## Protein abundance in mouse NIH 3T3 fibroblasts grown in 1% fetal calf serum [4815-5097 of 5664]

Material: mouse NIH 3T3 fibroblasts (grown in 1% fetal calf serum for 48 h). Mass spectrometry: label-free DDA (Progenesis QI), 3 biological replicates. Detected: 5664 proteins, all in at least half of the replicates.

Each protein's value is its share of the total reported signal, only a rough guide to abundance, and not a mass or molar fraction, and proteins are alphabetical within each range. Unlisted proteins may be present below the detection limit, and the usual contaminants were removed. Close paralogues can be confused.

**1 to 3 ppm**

| gene name | protein name |
| --- | --- |
| Abca5 | Cholesterol transporter ABCA5 |
| Abcb8 | Mitochondrial potassium channel ATP-binding subunit |
| Acad8 | Isobutyryl-CoA dehydrogenase, mitochondrial |
| Acp2 | Lysosomal acid phosphatase |
| Acp4 | Testicular acid phosphatase |
| Acss2 | Acetyl-coenzyme A synthetase, cytoplasmic |
| Adarb1 | Double-stranded RNA-specific editase 1 |
| Adissp | Adipose-secreted signaling protein |
| Aen | Apoptosis-enhancing nuclease |
| Ajuba | LIM domain-containing protein ajuba |
| Ak6 | Adenylate kinase isoenzyme 6 |
| Ambra1 | Activating molecule in BECN1-regulated autophagy protein 1 |
| Anapc5 | Anaphase-promoting complex subunit 5 |
| Ank1 | Ankyrin-1 |
| Ankib1 | Ankyrin repeat and IBR domain-containing protein 1 |
| Ankrd40 | Ankyrin repeat domain-containing protein 40 |
| Aox4 | Aldehyde oxidase 4 |
| Arhgef39 | Rho guanine nucleotide exchange factor 39 |
| Arl6ip5 | PRA1 family protein 3 |
| Arl8a | ADP-ribosylation factor-like protein 8A |
| Arpc1a | Actin-related protein 2/3 complex subunit 1A |
| Atad2 | ATPase family AAA domain-containing protein 2 |
| Atg16l1 | Autophagy-related protein 16-1 |
| Atg4b | Cysteine protease ATG4B |
| Atp2c1 | Calcium-transporting ATPase type 2C member 1 |
| Atp5mk | ATP synthase F(0) complex subunit k, mitochondrial |
| Aurka | Aurora kinase A |
| Bag2 | BAG family molecular chaperone regulator 2 |
| Bcl7a | B-cell CLL/lymphoma 7 protein family member A |
| Bloc1s3 | Biogenesis of lysosome-related organelles complex 1 subunit 3 |
| Bloc1s6 | Biogenesis of lysosome-related organelles complex 1 subunit 6 |
| Bnc1 | Zinc finger protein basonuclin-1 |
| Bola3 | BolA-like protein 3 |
| Bpnt2 | Golgi-resident adenosine 3',5'-bisphosphate 3'-phosphatase |
| Brap | BRCA1-associated protein |
| Btd | Biotinidase |
| Camlg | Guided entry of tail-anchored proteins factor CAMLG |
| Card9 | Caspase recruitment domain-containing protein 9 |
| Casp12 | Caspase-12 |
| Ccn2 | CCN family member 2 |
| Ccnh | Cyclin-H |
| Cd47 | Leukocyte surface antigen CD47 |
| Cd9 | CD9 antigen |
| Cdk7 | Cyclin-dependent kinase 7 |
| Cebpd | CCAAT/enhancer-binding protein delta |
| Cep41 | Centrosomal protein of 41 kDa |
| Cep70 | Centrosomal protein of 70 kDa |
| Cept1 | Choline/ethanolaminephosphotransferase 1 |
| Cers5 | Ceramide synthase 5 |
| Cfap410 | Cilia- and flagella-associated protein 410 |
| Chchd1 | Small ribosomal subunit protein mS37 |
| Chchd7 | Coiled-coil-helix-coiled-coil-helix domain-containing protein 7 |
| Chm | Rab proteins geranylgeranyltransferase component A 1 |
| Ciao3 | Cytosolic iron-sulfur assembly component 3 |
| Ciita | MHC class II transactivator |
| Cmas | N-acylneuraminate cytidylyltransferase |
| Cmc1 | COX assembly mitochondrial protein homolog |
| Cnot4 | CCR4-NOT transcription complex subunit 4 |
| Cnot9 | CCR4-NOT transcription complex subunit 9 |
| Coasy | Bifunctional coenzyme A synthase |
| Cog7 | Conserved oligomeric Golgi complex subunit 7 |
| Commd10 | COMM domain-containing protein 10 |
| Commd3 | COMM domain-containing protein 3 |
| Cops6 | COP9 signalosome complex subunit 6 |
| Cpe | Carboxypeptidase E |
| Crat | Carnitine O-acetyltransferase |
| Crtc1 | CREB-regulated transcription coactivator 1 |
| Cuedc1 | CUE domain-containing protein 1 |
| Cul2 | Cullin-2 |
| Custos | Protein CUSTOS |
| Cxxc1 | CXXC-type zinc finger protein 1 |
| Dad1 | Dolichyl-diphosphooligosaccharide--protein glycosyltransferase subunit DAD1 |
| Dapk3 | Death-associated protein kinase 3 |
| Dcaf1 | DDB1- and CUL4-associated factor 1 |
| Dda1 | DET1- and DDB1-associated protein 1 |
| Depdc1b | DEP domain-containing protein 1B |
| Dhtkd1 | 2-oxoadipate dehydrogenase complex component E1 |
| Dmac1 | Distal membrane-arm assembly complex protein 1 |
| Dnajc15 | DnaJ homolog subfamily C member 15 |
| Dnajc25 | DnaJ homolog subfamily C member 25 |
| Dnph1 | 5-hydroxymethyl-dUMP N-hydrolase |
| Dpp7 | Dipeptidyl peptidase 2 |
| Dpp9 | Dipeptidyl peptidase 9 |
| Dsg3 | Desmoglein-3 |
| Dtd2 | D-aminoacyl-tRNA deacylase 2 |
| Dtymk | Thymidylate kinase |
| Dzip3 | E3 ubiquitin-protein ligase DZIP3 |
| Eaf1 | ELL-associated factor 1 |
| Efr3a | Protein EFR3 homolog A |
| Eif2b1 | Translation initiation factor eIF2B subunit alpha |
| Eif3m | Eukaryotic translation initiation factor 3 subunit M |
| Elmo1 | Engulfment and cell motility protein 1 |
| Ephb2 | Ephrin type-B receptor 2 |
| Exosc7 | Exosome complex exonuclease RRP42 |
| Ext2 | Exostosin-2 |
| Fam168b | Myelin-associated neurite-outgrowth inhibitor |
| Fam234a | Protein FAM234A |
| Fam76a | Protein FAM76A |
| Fcho2 | F-BAR domain only protein 2 |
| Fignl1 | Fidgetin-like protein 1 |
| Flrt2 | Leucine-rich repeat transmembrane protein FLRT2 |
| FRRS1 | Ferric-chelate reductase 1 |
| Gabarapl2 | Gamma-aminobutyric acid receptor-associated protein-like 2 |
| Gcdh | Glutaryl-CoA dehydrogenase, mitochondrial |
| Gemin2 | Gem-associated protein 2 |
| Gins3 | DNA replication complex GINS protein PSF3 |
| Gla | Alpha-galactosidase A |
| Glmp | Glycosylated lysosomal membrane protein |
| Glrx2 | Glutaredoxin-2, mitochondrial |
| Gng3 | Guanine nucleotide-binding protein G(I)/G(S)/G(O) subunit gamma-3 |
| Gnpnat1 | Glucosamine 6-phosphate N-acetyltransferase |
| Golph3l | Golgi phosphoprotein 3-like |
| Gon7 | EKC/KEOPS complex subunit GON7 |
| Gpn3 | GPN-loop GTPase 3 |
| H6pd | GDH/6PGL endoplasmic bifunctional protein |
| Hacd3 | Very-long-chain (3R)-3-hydroxyacyl-CoA dehydratase 3 |
| Hat1 | Histone acetyltransferase type B catalytic subunit |
| Heatr6 | HEAT repeat-containing protein 6 |
| Hexim2 | Protein HEXIM2 |
| Hjurp | Holliday junction recognition protein |
| Hoxd3 | Homeobox protein Hox-D3 |
| Hscb | Iron-sulfur cluster co-chaperone protein HscB |
| Iglon5 | IgLON family member 5 |
| Impa2 | Inositol monophosphatase 2 |
| Ing5 | Inhibitor of growth protein 5 |
| Inpp1 | Inositol polyphosphate 1-phosphatase |
| Inpp4a | Inositol polyphosphate-4-phosphatase type I A |
| Ints14 | Integrator complex subunit 14 |
| Kcnj10 | ATP-sensitive inward rectifier potassium channel 10 |
| Kctd10 | BTB/POZ domain-containing adapter for CUL3-mediated RhoA degradation protein 3 |
| Kif22 | Kinesin-like protein KIF22 |
| Kif2b | Kinesin-like protein KIF2B |
| Klf5 | Krueppel-like factor 5 |
| Klhl22 | Kelch-like protein 22 |
| Klhl29 | Kelch-like protein 29 |
| Lars2 | Probable leucine--tRNA ligase, mitochondrial |
| LRWD1 | Leucine-rich repeat and WD repeat-containing protein 1 |
| Lsm14b | Protein LSM14 homolog B |
| Lsm8 | U6 snRNA-associated Sm-like protein LSm8 |
| Lzts2 | Leucine zipper putative tumor suppressor 2 |
| Maip1 | m-AAA protease-interacting protein 1, mitochondrial |
| Mapk9 | Mitogen-activated protein kinase 9 |
| Megf8 | Multiple epidermal growth factor-like domains protein 8 |
| Mettl2 | tRNA N(3)-cytidine methyltransferase METTL2 |
| Mgat2 | Alpha-1,6-mannosyl-glycoprotein 2-beta-N-acetylglucosaminyltransferase |
| Mgrn1 | E3 ubiquitin-protein ligase MGRN1 |
| Mier1 | Mesoderm induction early response protein 1 |
| Mphosph8 | M-phase phosphoprotein 8 |
| Mrps17 | Small ribosomal subunit protein uS17m |
| Msantd3 | Myb/SANT-like DNA-binding domain-containing protein 3 |
| Mtrf1l | Peptide chain release factor 1-like, mitochondrial |
| Mvb12a | Multivesicular body subunit 12A |
| Myo1a | Unconventional myosin-Ia |
| Myocd | Myocardin |
| Ncapd3 | Condensin-2 complex subunit D3 |
| Nceh1 | Neutral cholesterol ester hydrolase 1 |
| Nckap1l | Nck-associated protein 1-like |
| Ncoa6 | Nuclear receptor coactivator 6 |
| Ncoa7 | Nuclear receptor coactivator 7 |
| Ndufa9 | NADH dehydrogenase [ubiquinone] 1 alpha subcomplex subunit 9, mitochondrial |
| Ndufaf7 | Protein arginine methyltransferase NDUFAF7, mitochondrial |
| Ndufb8 | NADH dehydrogenase [ubiquinone] 1 beta subcomplex subunit 8, mitochondrial |
| Ndufs5 | NADH dehydrogenase [ubiquinone] iron-sulfur protein 5 |
| Ndufv3 | NADH dehydrogenase [ubiquinone] flavoprotein 3, mitochondrial |
| Nfyc | Nuclear transcription factor Y subunit gamma |
| Nif3l1 | NIF3-like protein 1 |
| Noa1 | Nitric oxide-associated protein 1 |
| Nod1 | Nucleotide-binding oligomerization domain-containing protein 1 |
| Nsmce2 | E3 SUMO-protein ligase NSE2 |
| Nup37 | Nucleoporin Nup37 |
| Obi1 | ORC ubiquitin ligase 1 |
| Olfml3 | Olfactomedin-like protein 3 |
| Otp | Homeobox protein orthopedia |
| Pagr1a | PAXIP1-associated glutamate-rich protein 1A |
| Papolb | Poly(A) polymerase beta |
| Parg | Poly(ADP-ribose) glycohydrolase |
| Parl | Presenilin-associated rhomboid-like protein, mitochondrial |
| Parp10 | Protein mono-ADP-ribosyltransferase PARP10 |
| Pbk | Lymphokine-activated killer T-cell-originated protein kinase |
| Pbx3 | Pre-B-cell leukemia transcription factor 3 |
| Pde4d | 3',5'-cyclic-AMP phosphodiesterase 4D |
| Pelo | Protein pelota homolog |
| Pex13 | Peroxisomal membrane protein PEX13 |
| Pgm3 | Phosphoacetylglucosamine mutase |
| Pgs1 | CDP-diacylglycerol--glycerol-3-phosphate 3-phosphatidyltransferase, mitochondrial |
| Plekhg3 | Pleckstrin homology domain-containing family G member 3 |
| Plekhs1 | Pleckstrin homology domain-containing family S member 1 |
| Plin2 | Perilipin-2 |
| Pphln1 | Periphilin-1 |
| Ppp3r1 | Calcineurin subunit B type 1 |
| Prkd1 | Serine/threonine-protein kinase D1 |
| Prmt7 | Protein arginine N-methyltransferase 7 |
| Psd3 | PH and SEC7 domain-containing protein 3 |
| Ptdss1 | Phosphatidylserine synthase 1 |
| Ptgr3 | Prostaglandin reductase-3 |
| Ptp4a2 | Protein tyrosine phosphatase type IVA 2 |
| Ptpn9 | Tyrosine-protein phosphatase non-receptor type 9 |
| Q5EBG8 | Uncharacterized protein C1orf50 homolog |
| Q8K207 | Uncharacterized protein C1orf21 homolog |
| Qtrt2 | Queuine tRNA-ribosyltransferase accessory subunit 2 |
| Rad51ap1 | RAD51-associated protein 1 |
| Rad52 | DNA repair protein RAD52 homolog |
| Ralgapa1 | Ral GTPase-activating protein subunit alpha-1 |
| Rb1cc1 | RB1-inducible coiled-coil protein 1 |
| Rflnb | Refilin-B |
| Rgs10 | Regulator of G-protein signaling 10 |
| Rhbdd1 | Rhomboid-related protein 4 |
| Rhbdf1 | Inactive rhomboid protein 1 |
| Rilpl1 | RILP-like protein 1 |
| Rufy3 | Protein RUFY3 |
| Sap30 | Histone deacetylase complex subunit SAP30 |
| Sar1a | Small COPII coat GTPase SAR1A |
| Scarf2 | Scavenger receptor class F member 2 |
| Seh1l | Nucleoporin SEH1 |
| Serinc1 | Serine incorporator 1 |
| Sirt2 | NAD-dependent protein deacetylase sirtuin-2 |
| Skic8 | Superkiller complex protein 8 |
| Slain1 | SLAIN motif-containing protein 1 |
| Slc27a4 | Long-chain fatty acid transport protein 4 |
| Slc2a2 | Solute carrier family 2, facilitated glucose transporter member 2 |
| Slc35e1 | Solute carrier family 35 member E1 |
| Slc35e3 | Solute carrier family 35 member E3 |
| Slc6a8 | Sodium- and chloride-dependent creatine transporter 1 |
| Slfn9 | Schlafen family member 9 |
| Snip1 | Smad nuclear-interacting protein 1 |
| Snx16 | Sorting nexin-16 |
| Sox9 | Transcription factor SOX-9 |
| Spast | Spastin |
| Spin1 | Spindlin-1 |
| Srek1ip1 | Protein SREK1IP1 |
| Srpk3 | SRSF protein kinase 3 |
| Srxn1 | Sulfiredoxin-1 |
| Stambp | STAM-binding protein |
| Stambpl1 | AMSH-like protease |
| Stat5b | Signal transducer and activator of transcription 5B |
| Stxbp5 | Syntaxin-binding protein 5 |
| Supt7l | STAGA complex 65 subunit gamma |
| Surf1 | Surfeit locus protein 1 |
| Synj2bp | Synaptojanin-2-binding protein |
| Taco1 | Translational activator of cytochrome c oxidase 1 |
| Taf3 | Transcription initiation factor TFIID subunit 3 |
| Tbx15 | T-box transcription factor TBX15 |
| Tceal9 | Transcription elongation factor A protein-like 9 |
| Terf2 | Telomeric repeat-binding factor 2 |
| Thbd | Thrombomodulin |
| Timm10 | Mitochondrial import inner membrane translocase subunit Tim10 |
| Timm9 | Mitochondrial import inner membrane translocase subunit Tim9 |
| Timmdc1 | Complex I assembly factor TIMMDC1, mitochondrial |
| Tle1 | Transducin-like enhancer protein 1 |
| Tlk1 | Serine/threonine-protein kinase tousled-like 1 |
| Tm9sf2 | Transmembrane 9 superfamily member 2 |
| Tmcc3 | Transmembrane and coiled-coil domain protein 3 |
| Tmem230 | Transmembrane protein 230 |
| Tmem259 | Membralin |
| Tmem41b | Transmembrane protein 41B |
| Tmod1 | Tropomodulin-1 |
| Trerf1 | Transcriptional-regulating factor 1 |
| Trmt61a | tRNA (adenine(58)-N(1))-methyltransferase catalytic subunit TRMT61A |
| Trpm7 | Transient receptor potential cation channel subfamily M member 7 |
| Tspyl1 | Testis-specific Y-encoded-like protein 1 |
| Ttyh3 | Protein tweety homolog 3 |
| Txnrd2 | Thioredoxin reductase 2, mitochondrial |
| Ubac2 | Ubiquitin-associated domain-containing protein 2 |
| Ube2e2 | Ubiquitin-conjugating enzyme E2 E2 |
| Ube2r2 | Ubiquitin-conjugating enzyme E2 R2 |
| Uhrf2 | E3 ubiquitin-protein ligase UHRF2 |
| Ulk4 | Serine/threonine-protein kinase ULK4 |
| Vamp4 | Vesicle-associated membrane protein 4 |
| Vangl1 | Vang-like protein 1 |
| Virma | Protein virilizer homolog |
| Vps16 | Vacuolar protein sorting-associated protein 16 homolog |
| Vps72 | Vacuolar protein sorting-associated protein 72 homolog |
| Vrk3 | Serine/threonine-protein kinase VRK3 |
| Wdfy1 | WD repeat and FYVE domain-containing protein 1 |
| Wdr37 | WD repeat-containing protein 37 |
| Wdr4 | tRNA (guanine-N(7)-)-methyltransferase non-catalytic subunit WDR4 |
| Wfs1 | Wolframin |
| Zbtb33 | Transcriptional regulator Kaiso |
| Zcchc10 | Zinc finger CCHC domain-containing protein 10 |
| Zfhx3 | Zinc finger homeobox protein 3 |
| Zfpm2 | Zinc finger protein ZFPM2 |
| Zkscan1 | Zinc finger protein with KRAB and SCAN domains 1 |
| Zmym2 | Zinc finger MYM-type protein 2 |